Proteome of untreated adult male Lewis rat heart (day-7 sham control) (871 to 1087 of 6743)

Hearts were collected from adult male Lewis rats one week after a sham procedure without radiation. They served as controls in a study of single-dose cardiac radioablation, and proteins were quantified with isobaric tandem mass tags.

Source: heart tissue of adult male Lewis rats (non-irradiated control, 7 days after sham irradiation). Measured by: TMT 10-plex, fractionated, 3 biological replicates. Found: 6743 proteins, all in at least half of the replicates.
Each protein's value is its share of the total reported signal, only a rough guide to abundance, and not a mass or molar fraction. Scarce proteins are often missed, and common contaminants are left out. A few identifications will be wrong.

Hnrnpa1 (Heterogeneous nuclear ribonucleoprotein A1): 0.019%; Spag9 (Sperm-associated antigen 9): 0.019%; Clpx (ATP-dependent clpX-like chaperone, mitochondrial): 0.019%; Dnpep (Aspartyl aminopeptidase): 0.019%; Emc1 (ER membrane protein complex subunit 1): 0.018%; Rpl15 (Large ribosomal subunit protein eL15): 0.018%; Pitpna (Phosphatidylinositol transfer protein alpha isoform): 0.018%; Capn1 (Calpain-1 catalytic subunit): 0.018%; Map7d1 (MAP7 domain-containing 1): 0.018%; Itpr2 (Inositol trisphosphate receptor type 2): 0.018%; Nckap1 (Nck-associated protein 1): 0.018%; Arf5 (ADP-ribosylation factor 5): 0.018%; Slc9a3r2 (Na(+)/H(+) exchange regulatory cofactor NHE-RF): 0.018%; Arhgap1 (Rho GTPase-activating protein 1): 0.018%; Thrap3 (Thyroid hormone receptor-associated protein 3): 0.018%; Coro1c (Coronin): 0.018%; Osbp (Oxysterol-binding protein): 0.018%; Q7TP38 (Amine oxidase): 0.018%; Rps20 (Small ribosomal subunit protein uS10): 0.018%; Esyt1 (Extended synaptotagmin-1): 0.018%; Septin9 (Septin-9): 0.018%; Spryd4 (SPRY domain-containing protein 4): 0.018%; Slc44a2 (Choline transporter-like protein 2): 0.018%; Coq6 (Ubiquinone biosynthesis monooxygenase COQ6, mitochondrial): 0.018%; Ttr (Transthyretin): 0.018%; Usp5 (Ubiquitin carboxyl-terminal hydrolase): 0.018%; Prodh1 (Proline dehydrogenase): 0.018%; Emilin1 (Elastin microfibril interfacer 1): 0.018%.
Usp14 (Ubiquitin specific protease 14): 0.018%; Cmbl (Carboxymethylenebutenolidase homolog): 0.018%; Fam120a (Family with sequence similarity 120A): 0.018%; Ppp1ca (Serine/threonine-protein phosphatase PP1-alpha catalytic subunit): 0.018%; Hip1 (Huntingtin interacting protein 1, isoform CRA_a): 0.018%; Copb2 (Coatomer subunit beta'): 0.018%; Art3 (NAD(P)(+)--arginine ADP-ribosyltransferase): 0.018%; Dlg1 (Disks large homolog 1): 0.018%; Tgfbi (Transforming growth factor, beta-induced): 0.018%; Nceh1 (Neutral cholesterol ester hydrolase 1): 0.018%; Bckdk (Branched-chain alpha-ketoacid dehydrogenase kinase): 0.018%; Cfl1 (Cofilin-1): 0.018%; Nsf (Vesicle-fusing ATPase): 0.018%; Slc25a42 (Mitochondrial coenzyme A transporter SLC25A42): 0.018%; Cul4a (Cullin 4A): 0.018%; Crip2 (Cysteine-rich protein 2): 0.018%; Smarca5 (SWI/SNF related, matrix associated, actin dependent regulator of chromatin, subfamily a, member 5 (Predicted), isoform CRA_a): 0.018%; Shmt2 (Serine hydroxymethyltransferase): 0.018%; Rpl31 (Large ribosomal subunit protein eL31): 0.018%; Rpl23 (Large ribosomal subunit protein uL14): 0.018%; Xpo1 (Exportin-1): 0.018%; Srsf1 (RCG34610, isoform CRA_c): 0.018%; F2 (Prothrombin): 0.018%; Elob (Elongin-B): 0.018%; Adsl (Adenylosuccinate lyase): 0.018%; Tuba8 (Tubulin alpha-8 chain): 0.018%; Psma6 (Proteasome subunit alpha type-6): 0.018%; Upf1: 0.018%.
Hnrnpul2 (Heterogeneous nuclear ribonucleoprotein U-like 2): 0.018%; Nomo1 (Nodal modulator 1): 0.018%; Cast (Calpastatin): 0.018%; Eif4g2 (Eukaryotic translation initiation factor 4, gamma 2): 0.018%; Rock1 (Rho-associated protein kinase): 0.018%; Hspa4l (Heat shock 70 kDa protein 4L): 0.018%; Tmpo (Lamina-associated polypeptide 2, isoform beta): 0.018%; Smarcc2 (SWI/SNF-related, matrix-associated, actin-dependent regulator of chromatin, subfamily c, member 2): 0.018%; Strap (Serine-threonine kinase receptor-associated protein): 0.018%; Tubb5 (Tubulin beta-5 chain): 0.018%; Rpl11 (60S ribosomal protein L11): 0.018%; Mecp2 (Methyl-CpG-binding protein 2): 0.018%; Tagln (Transgelin): 0.018%; LOC134480579 (Large ribosomal subunit protein eL21): 0.017%; Pcm1 (Pericentriolar material 1): 0.017%; Crybg3 (Crystallin beta-gamma domain containing 3): 0.017%; Eif2s3y (Eukaryotic translation initiation factor 2 subunit 3, Y-linked): 0.017%; Gdi1 (Rab GDP dissociation inhibitor alpha): 0.017%; Arpc2 (Actin-related protein 2/3 complex subunit 2): 0.017%; Bcs1l (BCS1 homolog, ubiquinol-cytochrome c reductase complex chaperone): 0.017%; Pls3 (Plastin-3): 0.017%; Acadsb (Short/branched chain specific acyl-CoA dehydrogenase, mitochondrial): 0.017%; Vtn (Vitronectin): 0.017%; Bcl2l13 (BCL2-like 13): 0.017%; Acin1 (Apoptotic chromatin condensation inducer 1): 0.017%; Gmps (GMP synthase [glutamine-hydrolyzing]): 0.017%; Tagln2 (Transgelin-2): 0.017%; Gspt1 (Eukaryotic peptide chain release factor GTP-binding subunit ERF3B-like): 0.017%.
Hsph1 (Heat shock protein 105 kDa): 0.017%; Apoh (Apolipoprotein H): 0.017%; Lars (Leucyl-tRNA synthetase): 0.017%; Tpm4 (Tropomyosin alpha-4 chain): 0.017%; Marc2 (Mitochondrial amidoxime reducing component 2): 0.017%; Rps15a (Small ribosomal subunit protein uS8): 0.017%; Tars (Threonine--tRNA ligase, cytoplasmic): 0.017%; Sept7 (Septin 7): 0.017%; Sirt3 (NAD-dependent protein deacetylase): 0.017%; Tpt1 (Translationally-controlled tumor protein): 0.017%; Plin2 (Perilipin): 0.017%; Coq3 (Coq3 protein): 0.017%; Dsc2 (Desmocollin 2): 0.017%; Aldh1a1 (Aldehyde dehydrogenase 1A1): 0.017%; Dpysl3 (Dihydropyrimidinase-related protein 3): 0.017%; Gnao1 (Guanine nucleotide-binding protein G(o) subunit alpha): 0.017%; Gstz1 (Maleylacetoacetate isomerase): 0.017%; Ap3b1 (AP-3 complex subunit beta): 0.017%; Gstm7 (Glutathione S-transferase Mu 7): 0.017%; Safb (Scaffold attachment factor B): 0.017%; Mlip (Muscular LMNA-interacting protein): 0.017%; Mavs (Mitochondrial antiviral-signaling protein): 0.017%; Ptgr1 (Prostaglandin reductase 1): 0.017%; Cops3 (COP9 signalosome complex subunit 3): 0.017%; Tppp (Tubulin polymerization-promoting protein): 0.017%; Hip1r (Huntingtin-interacting protein 1-related): 0.017%; Acot13 (Acyl-CoA thioesterase 13): 0.017%; Supv3l1 (ATP-dependent RNA helicase SUPV3L1, mitochondrial): 0.017%.
Lmcd1 (LIM and cysteine-rich domains 1): 0.017%; Dnajb4 (DnaJ (Hsp40) homolog, subfamily B, member 4): 0.017%; Qdpr (Dihydropteridine reductase): 0.017%; Rpl12 (RCG45615, isoform CRA_a): 0.017%; Farsb (Phenylalanyl-tRNA synthetase subunit beta): 0.017%; Sf3b2 (Splicing factor 3b, subunit 2): 0.017%; Surf4 (Surfeit locus protein 1): 0.017%; Gmpr (GMP reductase): 0.017%; Asph (Aspartate-beta-hydroxylase): 0.017%; Bpnt1 (3'(2'),5'-bisphosphate nucleotidase 1): 0.017%; Ap3d1 (Adaptor-related protein complex 3 subunit delta 1): 0.017%; Rhoa (Transforming protein RhoA): 0.017%; Vat1 (Synaptic vesicle membrane protein VAT-1 homolog): 0.017%; RGD1310507 (Similar to RIKEN cDNA 1300017J02): 0.017%; Ap1b1 (AP complex subunit beta): 0.017%; Akap6 (A kinase (PRKA) anchor protein 6): 0.017%; Fahd2a (Oxaloacetate tautomerase Fahd2a, mitochondrial): 0.017%; Rpl26 (60S ribosomal protein L26): 0.017%; Arhgap21 (Rho GTPase-activating protein 21): 0.017%; Pcbp2 (Pcbp2 protein): 0.016%; Cox6a2 (Cytochrome c oxidase subunit 6A, mitochondrial): 0.016%; Pi4ka (Phosphatidylinositol 4-kinase alpha): 0.016%; Rac1 (Ras-related C3 botulinum toxin substrate 1): 0.016%; Rplp2 (Large ribosomal subunit protein P2): 0.016%; Thop1 (Thimet oligopeptidase): 0.016%; Mrps27 (Mitochondrial ribosomal protein S27): 0.016%; Rpl35a (Large ribosomal subunit protein eL33): 0.016%; Coro6 (Coronin-6): 0.016%.
Ssb (Lupus La protein homolog): 0.016%; Mecr (Enoyl-[acyl-carrier-protein] reductase, mitochondrial): 0.016%; Tbc1d4 (TBC1 domain family, member 4): 0.016%; Mtx1 (Metaxin 1): 0.016%; Rps18l5 (Small ribosomal subunit protein uS13): 0.016%; Alpk3 (Alpha-kinase 3): 0.016%; Oxnad1 (Oxidoreductase NAD-binding domain containing 1 (Predicted), isoform CRA_b): 0.016%; Elp1 (Elongator complex protein 1): 0.016%; Rala (Ras-related protein Ral-A): 0.016%; Cse1l (Chromosome segregation 1-like): 0.016%; Car4 (Carbonic anhydrase 4): 0.016%; Fth1 (Ferritin): 0.016%; Cacna1c (Voltage-dependent L-type calcium channel subunit alpha): 0.016%; Gripap1 (GRIP1-associated protein 1): 0.016%; Suox (Sulfite oxidase, mitochondrial): 0.016%; Arcn1 (Coatomer subunit delta): 0.016%; Usp15 (Ubiquitin carboxyl-terminal hydrolase 15): 0.016%; Ltbp4 (Latent-transforming growth factor beta-binding protein 4): 0.016%; Sh3bgr (Sh3bgr protein): 0.016%; Erc1 (ELKS/Rab6-interacting/CAST family member 1): 0.016%; Fetub (Fetuin-B): 0.016%; Pacsin3 (Protein kinase C and casein kinase substrate in neurons 3): 0.016%; Ppfibp1 (PPFIA-binding protein 1): 0.016%; Lpl (Lipoprotein lipase): 0.016%; Golga3 (Golgin A3): 0.016%; Zadh2 (Zinc-binding alcohol dehydrogenase, domain-containing 2): 0.016%; Acot11 (Acyl-CoA thioesterase 11): 0.016%; LOC100911485 (Mitofusin 2, isoform CRA_a): 0.016%.
Tpm3 (Tropomyosin alpha-3 chain): 0.016%; Popdc1 (Popeye domain-containing protein 1): 0.016%; Ces1c (Carboxylesterase 1C): 0.016%; Nolc1 (Nucleolar and coiled-body phosphoprotein 1): 0.016%; Sun2 (Sad1 and UNC84 domain-containing 2): 0.016%; Ptgis (Prostacyclin synthase): 0.016%; Itsn2 (Intersectin 2): 0.016%; Mapt (Microtubule-associated protein): 0.016%; Sec23a (Sec23 homolog A, coat complex II component): 0.016%; Mtdh (Protein LYRIC): 0.016%; Arhgdia (Rho GDP-dissociation inhibitor 1): 0.016%; Plin3 (Perilipin): 0.016%; Ppp2r2a (Serine/threonine-protein phosphatase 2A 55 kDa regulatory subunit B alpha isoform): 0.016%; Ppid (Peptidyl-prolyl cis-trans isomerase D): 0.016%; Mipep (Mitochondrial intermediate peptidase): 0.016%; Itih2 (Inter-alpha-trypsin inhibitor heavy chain 2): 0.016%; ND2 (NADH-ubiquinone oxidoreductase chain 2): 0.016%; Prph (Peripherin): 0.016%; Sync (Syncoilin (Predicted)): 0.016%; Nup93 (Nuclear pore complex protein Nup93): 0.016%; Psmb1 (Proteasome subunit beta type-1): 0.016%; Srpra (SRP receptor subunit alpha): 0.016%; Cyb5r1 (NADH-cytochrome b5 reductase): 0.016%; Mrps22 (Mitochondrial ribosomal protein S22): 0.016%; Prkcsh (Protein kinase C substrate 80K-H): 0.016%; Anp32a (Acidic leucine-rich nuclear phosphoprotein 32 family member A): 0.015%; Mrc1 (Mannose receptor, C type 1): 0.015%; Pecam1 (Platelet endothelial cell adhesion molecule): 0.015%.
Tecr (Neuroprotective protein 13): 0.015%; Hectd1 (HECT domain E3 ubiquitin protein ligase 1): 0.015%; Skiv2l (Ski2-like RNA helicase): 0.015%; Pank4 (Pantothenate kinase 4): 0.015%; Psmd6 (Proteasome (Prosome, macropain) 26S subunit, non-ATPase, 6): 0.015%; Usp7 (Ubiquitin carboxyl-terminal hydrolase 7): 0.015%; Ppp2cb (Serine/threonine-protein phosphatase 2A catalytic subunit beta isoform): 0.015%; Rps21 (40S ribosomal protein S21): 0.015%; D3ZJD3 (Uncharacterized protein): 0.015%; Sqor (Sqrdl protein): 0.015%; Pcyox1 (Prenylcysteine oxidase 1): 0.015%; Rab18 (Ras-related protein Rab-18): 0.015%; Bgn (Biglycan): 0.015%; Sgcg (Sarcoglycan, gamma): 0.015%; Eif3j (Eukaryotic translation initiation factor 3 subunit J): 0.015%; Hmox2 (Heme oxygenase 2): 0.015%; Copb1 (Coatomer subunit beta): 0.015%; Apobec2 (Apolipoprotein B editing complex 2 (Predicted), isoform CRA_a): 0.015%; Psma4 (Proteasome subunit alpha type-4): 0.015%; Dmac2l (ATP synthase subunit s, mitochondrial): 0.015%; Vwf (von Willebrand factor): 0.015%.